CCT-beta (PF3D7_0306800), Plasmodium falciparum [O97247]

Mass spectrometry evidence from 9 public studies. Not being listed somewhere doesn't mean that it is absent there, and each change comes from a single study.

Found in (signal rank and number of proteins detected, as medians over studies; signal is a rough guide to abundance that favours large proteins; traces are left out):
• cultured cells | rank 150 of 3500 (3 studies, 140 to 210)
• stage V gametocytes | rank 180 of 2300 (1 study)
• cultured cells (Plasmodium falciparum with Homo sapiens) | rank 240 of 2500 (1 study)
• asexual blood stage (Plasmodium falciparum with Homo sapiens) | rank 390 of 5900 (1 study)
• gametocytes | rank 560 of 4300 (1 study)

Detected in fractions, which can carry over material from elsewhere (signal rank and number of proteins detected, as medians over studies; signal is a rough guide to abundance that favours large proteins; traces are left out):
• gametocytes, 25-35% sucrose fraction | rank 220 of 1600 (1 study)
• gametocytes, 45-60% sucrose fraction | rank 320 of 1700 (1 study)
• gametocytes, 35-45% sucrose fraction | rank 360 of 1700 (1 study)

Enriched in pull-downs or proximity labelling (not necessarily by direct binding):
• probe 1590 pull-down vs DMSO control [probe pull-downs from saponin-freed Plasmodium falciparum 3D7 blood-stage parasites]: quantified only in probe 1590 (n=3)
• PfSAMS-GFP-BirA pull-down vs wild-type NF54 control pull-down [streptavidin pull-downs from schizont-stage Plasmodium falciparum NF54 parasites cultured in human erythrocytes]: 3.6× (n=3)